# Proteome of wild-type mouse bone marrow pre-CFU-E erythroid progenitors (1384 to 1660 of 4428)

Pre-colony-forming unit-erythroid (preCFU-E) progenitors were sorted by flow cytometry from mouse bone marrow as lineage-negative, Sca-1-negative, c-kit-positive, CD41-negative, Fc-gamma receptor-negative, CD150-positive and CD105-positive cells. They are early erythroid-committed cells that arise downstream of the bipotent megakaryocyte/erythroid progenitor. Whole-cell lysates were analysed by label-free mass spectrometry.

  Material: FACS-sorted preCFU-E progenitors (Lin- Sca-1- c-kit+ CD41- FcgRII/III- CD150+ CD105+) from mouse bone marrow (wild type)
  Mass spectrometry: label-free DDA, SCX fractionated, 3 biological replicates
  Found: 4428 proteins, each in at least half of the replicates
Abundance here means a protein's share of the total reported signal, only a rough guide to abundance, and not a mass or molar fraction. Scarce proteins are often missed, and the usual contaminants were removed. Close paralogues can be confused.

symbol	protein	abundance (ppm)
Tmx1	Thioredoxin-related transmembrane protein 1	89
Txndc17	Thioredoxin domain-containing protein 17	89
Ap3b1	AP-3 complex subunit beta-1	89
Mesd	LRP chaperone MESD	89
Gatad2b	Transcriptional repressor p66-beta	89
Tap1	Antigen peptide transporter 1	88
Stk4	Serine/threonine-protein kinase 4	88
Oxsr1	Serine/threonine-protein kinase OSR1	88
Wdr82	WD repeat-containing protein 82	87
Lsm6	U6 snRNA-associated Sm-like protein LSm6	87
Tiprl	TIP41-like protein	87
Picalm	Phosphatidylinositol-binding clathrin assembly protein	87
Nle1	Notchless protein homolog 1	87
Eps15l1	Epidermal growth factor receptor substrate 15-like 1	87
Mtdh	Protein LYRIC	87
Mrps35	Small ribosomal subunit protein mS35	87
Zc3hc1	Zinc finger C3HC-type protein 1	86
Pdap1	28 kDa heat- and acid-stable phosphoprotein	86
Clasp2	CLIP-associating protein 2	86
Ctr9	RNA polymerase-associated protein CTR9 homolog	86
Parn	Poly(A)-specific ribonuclease PARN	86
Sptbn1	Spectrin beta chain, non-erythrocytic 1	86
Dnph1	5-hydroxymethyl-dUMP N-hydrolase	86
Nup37	Nucleoporin Nup37	86
Aqp1	Aquaporin-1	85
Utp20	Small subunit processome component 20 homolog	85
Tut7	Terminal uridylyltransferase 7	85
Crnkl1	Crooked neck-like protein 1	85
Apeh	Acylamino-acid-releasing enzyme	85
Pafah1b3	Platelet-activating factor acetylhydrolase IB subunit alpha1	85
Arih1	E3 ubiquitin-protein ligase ARIH1	85
Utp6	U3 small nucleolar RNA-associated protein 6 homolog	85
Cdc73	Parafibromin	85
Lypla2	Acyl-protein thioesterase 2	85
Nt5c3a	Cytosolic 5'-nucleotidase 3A	85
Cul5	Cullin-5	85
Cops8	COP9 signalosome complex subunit 8	85
Qki	KH domain-containing RNA-binding protein QKI	85
Atp6v1g1	V-type proton ATPase subunit G 1	84
Mre11	Double-strand break repair protein MRE11	84
Lsm7	U6 snRNA-associated Sm-like protein LSm7	84
Nudcd2	NudC domain-containing protein 2	84
Fam98b	Protein FAM98B	84
Gabpa	GA-binding protein alpha chain	84
Dnajc11	DnaJ homolog subfamily C member 11	84
Polr2h	DNA-directed RNA polymerases I, II, and III subunit RPABC3	83
Hspbp1	Hsp70-binding protein 1	83
Ppp2r1b	Serine/threonine-protein phosphatase 2A 65 kDa regulatory subunit A beta isoform	83
Brd4	Bromodomain-containing protein 4	83
Pola2	DNA polymerase alpha subunit B	83
Wdr46	WD repeat-containing protein 46	83
Edf1	Endothelial differentiation-related factor 1	83
Flii	Protein flightless-1 homolog	83
Prkaa1	5'-AMP-activated protein kinase catalytic subunit alpha-1	83
Npepl1	Probable aminopeptidase NPEPL1	83
Grb10	Growth factor receptor-bound protein 10	82
Ctnnbl1	Beta-catenin-like protein 1	82
Nup88	Nuclear pore complex protein Nup88	82
Snx6	Sorting nexin-6	82
Cast	Calpastatin	82
Itgb1	Integrin beta-1	82
Kmt2b	Histone-lysine N-methyltransferase 2B	82
Ppp4r2	Serine/threonine-protein phosphatase 4 regulatory subunit 2	82
Slirp	SRA stem-loop-interacting RNA-binding protein, mitochondrial	82
Ilk	Scaffold protein ILK	82
Sms	Spermine synthase	81
Akap13	A-kinase anchor protein 13	81
Rbm28	RNA-binding protein 28	81
Rtf1	RNA polymerase-associated protein RTF1 homolog	81
Tsfm	Elongation factor Ts, mitochondrial	81
Gpd1l	Glycerol-3-phosphate dehydrogenase 1-like protein	81
Fnbp1	Formin-binding protein 1	81
Arhgef1	Rho guanine nucleotide exchange factor 1	81
Utp4	U3 small nucleolar RNA-associated protein 4 homolog	81
Ebna1bp2	Probable rRNA-processing protein EBP2	81
Fip1l1	Pre-mRNA 3'-end-processing factor FIP1	81
Btaf1	B-TFIID TATA-box binding protein associated factor 1	81
Sfxn3	Sideroflexin-3	81
Zc3h11a	Zinc finger CCCH domain-containing protein 11A	81
Ampd2	AMP deaminase 2	81
Ankrd13a	Ankyrin repeat domain-containing protein 13A	81
Snap23	Synaptosomal-associated protein 23	80
Lig3	DNA ligase	80
Mpo	Myeloperoxidase	80
Isoc2a	Isochorismatase domain-containing protein 2A	80
Rrp1b	Ribosomal RNA processing protein 1 homolog B	80
Ssr1	Translocon-associated protein subunit alpha	80
Tsr1	Pre-rRNA-processing protein TSR1 homolog	80
Atp1b3	Sodium/potassium-transporting ATPase subunit beta-3	80
Arfgap2	ADP-ribosylation factor GTPase-activating protein 2	79
Vac14	Protein VAC14 homolog	79
Mpp1	55 kDa erythrocyte membrane protein	79
Bccip	BRCA2 and CDKN1A-interacting protein	79
Thumpd3	tRNA (guanine(6)-N(2))-methyltransferase THUMP3	79
Ppa2	Inorganic pyrophosphatase 2, mitochondrial	79
Ppp2r5d	Serine/threonine-protein phosphatase 2A 56 kDa regulatory subunit	79
Naxd	ATP-dependent (S)-NAD(P)H-hydrate dehydratase	79
Sash3	SAM and SH3 domain-containing protein 3	79
Dock10	Dedicator of cytokinesis protein 10	79
Pwp1	Periodic tryptophan protein 1 homolog	79
Pcnt	Pericentrin	79
Vta1	Vacuolar protein sorting-associated protein VTA1 homolog	78
Bola2	BolA-like protein 2	78
Cisd1	CDGSH iron-sulfur domain-containing protein 1	78
Ndufa12	NADH dehydrogenase [ubiquinone] 1 alpha subcomplex subunit 12	78
Uck2	Uridine-cytidine kinase 2	78
Ctps2	CTP synthase 2	78
Arrb1	Beta-arrestin-1	78
Atp5mf	ATP synthase F(0) complex subunit f, mitochondrial	78
Usp9x	Ubiquitin carboxyl-terminal hydrolase 9X	77
Cpne1	Copine-1	77
Ptpn11	Tyrosine-protein phosphatase non-receptor type 11	77
Prkar1a	cAMP-dependent protein kinase type I-alpha regulatory subunit	77
Erlin2	Erlin-2	77
Cnpy2	Protein canopy homolog 2	77
Atp5mk	ATP synthase F(0) complex subunit k, mitochondrial	77
Ryr3	Ryanodine receptor 3	77
Cars1	Cysteine--tRNA ligase, cytoplasmic	77
Ubr7	Putative E3 ubiquitin-protein ligase UBR7	77
Gbp7	Guanylate-binding protein 7	77
Arglu1	Arginine and glutamate-rich protein 1	76
Yy1	Transcriptional repressor protein YY1	76
Atxn10	Ataxin-10	76
Smarcb1	SWI/SNF-related matrix-associated actin-dependent regulator of chromatin subfamily B member 1	76
Atad1	Outer mitochondrial transmembrane helix translocase	76
Prpf38b	Pre-mRNA-splicing factor 38B	76
Cmpk2	UMP-CMP kinase 2, mitochondrial	76
Znf207	BUB3-interacting and GLEBS motif-containing protein ZNF207	76
Dido1	Death-inducer obliterator 1	76
Exosc5	Exosome complex component RRP46	75
Cmas	N-acylneuraminate cytidylyltransferase	75
Rpf2	Ribosome production factor 2 homolog	75
Uap1	UDP-N-acetylhexosamine pyrophosphorylase	75
Ndufb4	NADH dehydrogenase [ubiquinone] 1 beta subcomplex subunit 4	75
Mcmbp	Mini-chromosome maintenance complex-binding protein	74
Septin8	Septin-8	74
Myl1	Myosin light chain 1/3, skeletal muscle isoform	74
Afg3l2	Mitochondrial inner membrane m-AAA protease component AFG3L2	74
Ncaph	Condensin complex subunit 2	74
Sec23ip	SEC23-interacting protein	74
Trnt1	CCA tRNA nucleotidyltransferase 1, mitochondrial	74
Ipo4	Importin-4	73
Prpf38a	Pre-mRNA-splicing factor 38A	73
Celf1	CUGBP Elav-like family member 1	73
Ppp1r8	Nuclear inhibitor of protein phosphatase 1	73
Pgm1	Phosphoglucomutase-1	73
Pura	Transcriptional activator protein Pur-alpha	73
Exosc8	Exosome complex component RRP43	73
Ktn1	Kinectin	73
Fkbp5	Peptidyl-prolyl cis-trans isomerase FKBP5	73
Tal1	T-cell acute lymphocytic leukemia protein 1 homolog	73
Ppp6c	Serine/threonine-protein phosphatase 6 catalytic subunit	73
Vbp1	Prefoldin subunit 3	73
Chaf1b	Chromatin assembly factor 1 subunit B	73
Tbc1d15	TBC1 domain family member 15	72
Mob1b/Mob1a	MOB kinase activator 1B	72
Asrgl1	Isoaspartyl peptidase/L-asparaginase	72
Zcchc8	Zinc finger CCHC domain-containing protein 8	72
Thoc6	THO complex subunit 6 homolog	72
Exosc3	Exosome complex component RRP40	72
Ncapg	Non-SMC condensin I complex, subunit G	72
Acot2	Acyl-coenzyme A thioesterase 2, mitochondrial	72
Ptgr2	Prostaglandin reductase 2	71
Pccb	Propionyl-CoA carboxylase beta chain, mitochondrial	71
Nup35	Nucleoporin NUP35	71
Septin1	Septin-1	71
Ech1	Delta(3,5)-Delta(2,4)-dienoyl-CoA isomerase, mitochondrial	71
Ddx56	Probable ATP-dependent RNA helicase DDX56	71
Nt5c2	Cytosolic purine 5'-nucleotidase	71
Ehmt2	Histone-lysine N-methyltransferase EHMT2	71
Rrp1	Ribosomal RNA processing protein 1 homolog A	71
Rbm10	RNA-binding protein 10	70
Clybl	Citramalyl-CoA lyase, mitochondrial	70
Ndufs5	NADH dehydrogenase [ubiquinone] iron-sulfur protein 5	70
Ddi2	Protein DDI1 homolog 2	70
Mvp	Major vault protein	70
Paf1	RNA polymerase II-associated factor 1 homolog	70
Dcaf8	DDB1- and CUL4-associated factor 8	70
Blvra	Biliverdin reductase A	70
Chchd2	Coiled-coil-helix-coiled-coil-helix domain-containing protein 2	70
Pygb	Glycogen phosphorylase, brain form	70
Papola	Poly(A) polymerase alpha	70
Nosip	Nitric oxide synthase-interacting protein	70
Fmnl1	Formin-like protein 1	70
Dctn4	Dynactin subunit 4	70
Acad9	Complex I assembly factor ACAD9, mitochondrial	70
Sumo2	Small ubiquitin-related modifier 2	70
Pin1	Peptidyl-prolyl cis-trans isomerase NIMA-interacting 1	70
Eloc	Elongin-C	70
Zc3h4	Zinc finger CCCH domain-containing protein 4	69
Ppp4r3a	Serine/threonine-protein phosphatase 4 regulatory subunit 3A	69
Wdr75	WD repeat-containing protein 75	69
Pcca	Propionyl-CoA carboxylase alpha chain, mitochondrial	69
Rbm15	RNA-binding protein 15	69
Hat1	Histone acetyltransferase type B catalytic subunit	69
Agk	Acylglycerol kinase, mitochondrial	69
Pik3r1	Phosphatidylinositol 3-kinase regulatory subunit alpha	69
Dtx3l	E3 ubiquitin-protein ligase DTX3L	69
Pnpt1	Polyribonucleotide nucleotidyltransferase 1, mitochondrial	69
Srsf10	Serine/arginine-rich splicing factor 10	69
Ctnnd1	Catenin delta-1	69
Metap1	Methionine aminopeptidase 1	69
Rps6ka3	Ribosomal protein S6 kinase alpha-3	69
Polr1c	DNA-directed RNA polymerases I and III subunit RPAC1	68
Slc16a1	Monocarboxylate transporter 1	68
Aatf	Protein AATF	68
Ddt	D-dopachrome decarboxylase	68
Cpsf7	Cleavage and polyadenylation specificity factor subunit 7	68
Dis3l2	DIS3-like exonuclease 2	68
Grwd1	Glutamate-rich WD repeat-containing protein 1	68
Fxn	Frataxin, mitochondrial	68
Ash2l	Set1/Ash2 histone methyltransferase complex subunit ASH2	68
Trmt2a	tRNA (uracil-5-)-methyltransferase homolog A	68
Ppil4	Peptidyl-prolyl cis-trans isomerase-like 4	68
Pfdn6	Prefoldin subunit 6	67
Ipo7	Importin-7	67
Mbd3	Methyl-CpG-binding domain protein 3	67
Skic3	Superkiller complex protein 3	67
Capns1	Calpain small subunit 1	67
Sf3b5	Splicing factor 3B subunit 5	67
Iah1	Isoamyl acetate-hydrolyzing esterase 1 homolog	67
Ncbp1	Nuclear cap-binding protein subunit 1	67
Aarsd1	Alanyl-tRNA editing protein Aarsd1	67
Bag1	BAG family molecular chaperone regulator 1	66
Stxbp1	Syntaxin-binding protein 1	66
Add3	Gamma-adducin	66
Rbx1	E3 ubiquitin-protein ligase RBX1	66
Rab2a	Ras-related protein Rab-2A	66
Ndufs8	NADH dehydrogenase [ubiquinone] iron-sulfur protein 8, mitochondrial	66
Cyfip2	Cytoplasmic FMR1-interacting protein 2	66
Cstf1	Cleavage stimulation factor subunit 1	66
G3bp2	Ras GTPase-activating protein-binding protein 2	66
Cul3	Cullin-3	66
Emc1	ER membrane protein complex subunit 1	66
Sec22b	Vesicle-trafficking protein SEC22b	66
Mndal	Myeloid cell nuclear differentiation antigen-like protein	66
Mtatp8	ATP synthase F(0) complex subunit 8	65
Nol7	U3 small nucleolar RNA-associated protein NOL7	65
Bysl	Bystin	65
Nup107	Nuclear pore complex protein Nup107	65
Znf512	Zinc finger protein 512	65
Hectd1	E3 ubiquitin-protein ligase HECTD1	65
Mrps22	Small ribosomal subunit protein mS22	65
Usp24	Ubiquitin carboxyl-terminal hydrolase 24	65
Sar1a	Small COPII coat GTPase SAR1A	65
Tgfb1	Transforming growth factor beta-1 proprotein	65
Dync1li1	Cytoplasmic dynein 1 light intermediate chain 1	65
Chil3	Chitinase-like protein 3	65
Kif4	Chromosome-associated kinesin KIF4	65
Ppp1r12a	Protein phosphatase 1 regulatory subunit 12A	64
Cdc16	Cell division cycle protein 16 homolog	64
Safb2	Scaffold attachment factor B2	64
Anxa2	Annexin A2	64
Sap18	Histone deacetylase complex subunit SAP18	64
Ndufs2	NADH dehydrogenase [ubiquinone] iron-sulfur protein 2, mitochondrial	64
Htatsf1	17S U2 SnRNP complex component HTATSF1	64
Ikzf1	DNA-binding protein Ikaros	64
Dpysl2	Dihydropyrimidinase-related protein 2	64
Spag7	Sperm-associated antigen 7	64
Acsf2	Medium-chain acyl-CoA ligase ACSF2, mitochondrial	64
Twf2	Twinfilin-2	64
Eef1e1	Eukaryotic translation elongation factor 1 epsilon-1	64
Ptpn7	Tyrosine-protein phosphatase non-receptor type 7	64
Nt5c	5'(3')-deoxyribonucleotidase, cytosolic type	64
Mad2l1	Mitotic spindle assembly checkpoint protein MAD2A	63
Ppme1	Protein phosphatase methylesterase 1	63
Nob1	RNA-binding protein NOB1	63
Larp7	La-related protein 7	63
Aldh16a1	Aldehyde dehydrogenase family 16 member A1	63
Tubb2b	Tubulin beta-2B chain	63
Nadk2	NAD kinase 2, mitochondrial	62
Cpt2	Carnitine O-palmitoyltransferase 2, mitochondrial	62
Pelp1	Proline-, glutamic acid- and leucine-rich protein 1	62
Purb	Transcriptional regulator protein Pur-beta	62
Chchd4	Mitochondrial intermembrane space import and assembly protein 40	62
Bag6	Large proline-rich protein BAG6	62
Uba3	NEDD8-activating enzyme E1 catalytic subunit	62